General negative regulator of transcription subunit 4 (NCU04073) in Neurospora crassa

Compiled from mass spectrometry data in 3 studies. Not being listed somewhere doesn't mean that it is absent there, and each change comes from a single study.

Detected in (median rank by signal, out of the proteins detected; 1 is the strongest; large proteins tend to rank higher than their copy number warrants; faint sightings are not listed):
conidia — rank 1800 of 3600 (1 study)
cultured cells — rank 1700 of 3200 (2 studies, 1600 to 1900)
mycelium — rank 2200 of 3600 (1 study)